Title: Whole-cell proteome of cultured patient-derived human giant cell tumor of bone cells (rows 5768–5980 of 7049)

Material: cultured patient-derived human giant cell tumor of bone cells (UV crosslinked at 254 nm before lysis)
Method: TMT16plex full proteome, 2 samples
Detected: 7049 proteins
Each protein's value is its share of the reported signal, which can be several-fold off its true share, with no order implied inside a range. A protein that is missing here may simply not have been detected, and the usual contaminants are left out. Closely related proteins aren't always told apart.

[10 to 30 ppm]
gene_name	protein
A0A087WV81	Mannose-P-dolichol utilization defect 1 protein
A0A096LNU2	Protein LOC102723897
ABCB8	Mitochondrial potassium channel ATP-binding subunit
ABCD1	ATP-binding cassette sub-family D member 1
ABHD17B	Alpha/beta hydrolase domain-containing protein 17B
ACTL8	Actin-like protein 8
ACYP2	Acylphosphatase
ADGRL2	Adhesion G protein-coupled receptor L2
AIRIM	AFG2-interacting ribosome maturation factor
AK6	Adenylate kinase isoenzyme 6
ALKBH2	DNA oxidative demethylase ALKBH2
ALKBH3	Alpha-ketoglutarate-dependent dioxygenase alkB homolog 3
AOX1	Aldehyde oxidase
ARHGEF11	Rho guanine nucleotide exchange factor 11
ASB6	Ankyrin repeat and SOCS box protein 6
ASPM	Abnormal spindle-like microcephaly-associated protein
ATF6B	Cyclic AMP-dependent transcription factor ATF-6 beta
ATRIP	ATR-interacting protein
B3GALT6	Beta-1,3-galactosyltransferase 6
BAK1	Bcl-2 homologous antagonist/killer
BNC2	Zinc finger protein basonuclin-2
BRMS1L	Breast cancer metastasis-suppressor 1-like protein
C2CD2L	Phospholipid transfer protein C2CD2L
C9orf85	Uncharacterized protein C9orf85
CABIN1	Calcineurin-binding protein cabin-1
CARD19	Caspase recruitment domain-containing protein 19
CCDC39	Coiled-coil domain-containing protein 39
CCDC77	Coiled-coil domain-containing protein 77
CCNL1	Cyclin-L1
CCP110	Centriolar coiled-coil protein of 110 kDa
CDAN1	Codanin-1
CDCA5	Sororin
CDR2L	Cerebellar degeneration-related protein 2-like
CEBPZOS	Protein CEBPZOS
CENPN	Centromere protein N
CGN	Cingulin
CLTA	Clathrin light chain A
CMC2	COX assembly mitochondrial protein 2 homolog
CNOT4	CCR4-NOT transcription complex subunit 4
CNPY2	Protein canopy homolog 2
COX19	Cytochrome c oxidase assembly protein COX19
CTDSP1	Carboxy-terminal domain RNA polymerase II polypeptide A small phosphatase 1
DDX3Y	ATP-dependent RNA helicase DDX3Y
DENND4B	DENN domain-containing protein 4B
DHRS11	Dehydrogenase/reductase SDR family member 11
DPY19L1	Protein C-mannosyl-transferase DPY19L1
DSCC1	Sister chromatid cohesion protein DCC1
DTNA	Dystrobrevin alpha
DUS1L	tRNA-dihydrouridine(16/17) synthase
DYNC2I2	Cytoplasmic dynein 2 intermediate chain 2
E2F3	Transcription factor E2F3
E9PLN8	Vitamin K epoxide reductase domain-containing protein
EIF2AK1	Eukaryotic translation initiation factor 2-alpha kinase 1
EXOSC1	Exosome complex component CSL4
FAM64A	Protein FAM64A
FBXO38	F-box only protein 38
FBXO42	F-box only protein 42
FEM1B	Protein fem-1 homolog B
FGFR1	Fibroblast growth factor receptor
FKBPL	FK506-binding protein-like
FRA10AC1	Protein FRA10AC1
G3V4G9	UDP-glucose--hexose-1-phosphate uridylyltransferase
GAB1	GRB2-associated-binding protein 1
GALNS	N-acetylgalactosamine-6-sulfatase
GDAP2	Ganglioside-induced differentiation-associated protein 2
GDE1	Glycerophosphodiester phosphodiesterase 1
GEMIN2	Gem-associated protein 2
GINM1	Glycoprotein integral membrane protein 1
GNB1	Guanine nucleotide-binding protein G(I)/G(S)/G(T) subunit beta-1
GNPTAB	N-acetylglucosamine-1-phosphotransferase subunits alpha/beta
GNPTG	N-acetylglucosamine-1-phosphotransferase subunit gamma
GRAMD2B	GRAM domain-containing protein 2B
GSTM2	Glutathione S-transferase Mu 2
HDAC8	Histone deacetylase 8
HGFAC	Hepatocyte growth factor activator
HIKESHI	Protein Hikeshi
HINT2	Adenosine 5'-monophosphoramidase HINT2
HJURP	Holliday junction recognition protein
HMGN4	High mobility group nucleosome-binding domain-containing protein 4
HOMER2	Homer protein homolog 2
HOXC10	Homeobox protein Hox-C10
HRAS	GTPase HRas
ICMT	Protein-S-isoprenylcysteine O-methyltransferase
IFRD2	Interferon-related developmental regulator 2
IGF1R	Tyrosine-protein kinase receptor
INO80E	INO80 complex subunit E
INPP1	Inositol polyphosphate 1-phosphatase
IRF3	Interferon regulatory factor 3
ISCA1	Iron-sulfur cluster assembly 1 homolog, mitochondrial
ITPR1	Inositol 1,4,5-trisphosphate-gated calcium channel ITPR1
JADE1	Protein Jade-1
JUND	Transcription factor JunD
KCNMA1	Calcium-activated potassium channel subunit alpha-1
KIF18B	Kinesin-like protein KIF18B
KIF3C	Kinesin-like protein
LRIF1	Ligand-dependent nuclear receptor-interacting factor 1
LRRC42	Leucine-rich repeat-containing protein 42
LSM8	U6 snRNA-associated Sm-like protein LSm8
LSR	Lipolysis-stimulated lipoprotein receptor
LTBP2	Latent-transforming growth factor beta-binding protein 2
MALSU1	Mitochondrial assembly of ribosomal large subunit protein 1
MAP2K5	Dual-specificity mitogen-activated protein kinase kinase 5
MED26	Mediator of RNA polymerase II transcription subunit 26
METTL7B	Methyltransferase-like protein 7B
MPC2	Mitochondrial pyruvate carrier 2
MT-CO3	Cytochrome c oxidase subunit 3
MTERF4	Transcription termination factor 4, mitochondrial
MTFR1	Mitochondrial fission regulator 1
MTM1	Myotubularin
MXRA5	Matrix-remodeling-associated protein 5
NBEAL2	Neurobeachin-like protein 2
NBR1	Next to BRCA1 gene 1 protein
NCOA6	Nuclear receptor coactivator 6
NFYA	Nuclear transcription factor Y subunit alpha
NPHP3	Nephrocystin-3
NQO2	Ribosyldihydronicotinamide dehydrogenase [quinone]
NRP2	Neuropilin-2
NSMCE1	Non-structural maintenance of chromosomes element 1 homolog
NTHL1	Endonuclease III-like protein 1
ORC1	Origin recognition complex subunit 1
OSMR	Oncostatin-M-specific receptor subunit beta
OTUD5	OTU domain-containing protein 5
PAN2	PAN2-PAN3 deadenylation complex catalytic subunit PAN2
PANK2	Pantothenate kinase 2, mitochondrial
PDCD2L	Programmed cell death protein 2-like
PIP4P2	Type 2 phosphatidylinositol 4,5-bisphosphate 4-phosphatase
PLAT	Tissue-type plasminogen activator
PLAUR	Urokinase plasminogen activator surface receptor
PLEKHO2	Pleckstrin homology domain-containing family O member 2
PNPLA8	Calcium-independent phospholipase A2-gamma
POLR2M	DNA-directed RNA polymerase II subunit GRINL1A
PPP3CB	Serine/threonine-protein phosphatase 2B catalytic subunit beta isoform
PRAG1	Inactive tyrosine-protein kinase PRAG1
PRICKLE1	Prickle-like protein 1
PRKAR2B	cAMP-dependent protein kinase type II-beta regulatory subunit
PRUNE1	Exopolyphosphatase PRUNE1
PTDSS2	Phosphatidylserine synthase 2
RAB11B	Ras-related protein Rab-11B
RAB28	Ras-related protein Rab-28
RAB2B	Ras-related protein Rab-2B
RAPGEF2	Rap guanine nucleotide exchange factor 2
RBSN	Rabenosyn-5
RDH13	Retinol dehydrogenase 13
RELL1	RELT-like protein 1
RETREG2	Reticulophagy regulator 2
RHBDF1	Inactive rhomboid protein 1
RND3	Rho-related GTP-binding protein RhoE
ROR1	Inactive tyrosine-protein kinase transmembrane receptor ROR1
RPS6KB2	Ribosomal protein S6 kinase beta-2
RTTN	Rotatin
SCAI	Protein SCAI
SESN1	Sestrin-1
SGO2	Shugoshin 2
SHQ1	Protein SHQ1 homolog
SHROOM1	Protein Shroom1
SLC25A29	Mitochondrial basic amino acids transporter
SLC31A1	High affinity copper uptake protein 1
SLC34A3	Sodium-dependent phosphate transport protein 2C
SLC35A4	SLC35A4 upstream open reading frame protein
SLC35G1	Solute carrier family 35 member G1
SMAD5	Mothers against decapentaplegic homolog 5
SMIM12	Small integral membrane protein 12
SNRNP27	U4/U6.U5 small nuclear ribonucleoprotein 27 kDa protein
SNX14	Sorting nexin-14
SPINDOC	Spindlin interactor and repressor of chromatin-binding protein
SSH1	Protein phosphatase Slingshot homolog 1
STARD10	PCTP-like protein
STBD1	Starch-binding domain-containing protein 1
STK17B	Serine/threonine-protein kinase 17B
STS	Steryl-sulfatase
STX6	Syntaxin-6
TANGO2	Transport and Golgi organization protein 2 homolog
TCAF2	TRPM8 channel-associated factor 2
TCF3	Transcription factor E2-alpha
TCTN3	Chromosome 10 open reading frame 61
TECPR2	Tectonin beta-propeller repeat-containing protein 2
THEM4	Acyl-coenzyme A thioesterase THEM4
TMED1	Transmembrane emp24 domain-containing protein 1
TMEM160	Transmembrane protein 160
TMEM38B	Transmembrane protein 38B, isoform CRA_b
TMUB1	Transmembrane and ubiquitin-like domain-containing protein 1
TPRN	Taperin
TRAF1	TNF receptor-associated factor 1
TRAF6	TNF receptor-associated factor 6
TRMT10A	tRNA methyltransferase 10 homolog A
TSEN2	tRNA-splicing endonuclease subunit Sen2
TSSC1	Protein TSSC1
TTC14	Tetratricopeptide repeat protein 14
TTF1	Transcription termination factor 1
TTPAL	Alpha-tocopherol transfer protein-like
TXN2	Thioredoxin, mitochondrial
UBAC2	Ubiquitin-associated domain-containing protein 2
UBR3	E3 ubiquitin-protein ligase UBR3
UBXN8	UBX domain-containing protein 8
ULBP3	UL16-binding protein 3
UQCC3	Ubiquinol-cytochrome-c reductase complex assembly factor 3
VPS13D	Vacuolar protein sorting-associated protein 13D
WDR59	WD repeat-containing protein 59
WDTC1	WD and tetratricopeptide repeats protein 1
WIPI1	WD repeat domain phosphoinositide-interacting protein 1
ZBTB10	Zinc finger and BTB domain-containing protein 10
ZDHHC20	Palmitoyltransferase
ZFAND6	AN1-type zinc finger protein 6
ZFP62	Zinc finger protein 62 homolog
ZFYVE26	Zinc finger FYVE domain-containing protein 26
ZNF106	Zinc finger protein 106
ZNF316	Zinc finger protein 316
ZNF592	Zinc finger protein 592
ZNF618	Zinc finger protein 618
ZNF639	Zinc finger protein 639
ZNF808	Zinc finger protein 808
ZNHIT2	Zinc finger HIT domain-containing protein 2
ZZZ3	ZZ-type zinc finger-containing protein 3